eno – Enolase in Yersinia pestis

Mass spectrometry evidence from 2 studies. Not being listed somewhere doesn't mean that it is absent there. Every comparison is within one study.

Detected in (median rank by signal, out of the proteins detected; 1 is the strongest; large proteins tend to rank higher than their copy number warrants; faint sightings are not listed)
- cultured cells — rank 25 of 1600 (1 study)
- flea proventriculus (Yersinia pestis with Xenopsylla cheopis) — rank 100 of 1300 (1 study)

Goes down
- Yersinia pestis KIM10+ grown in LB broth at 37 °C to mid-exponential phase; hdfR deletion vs wild type, grown at 37 °C: 2.5× (n=5)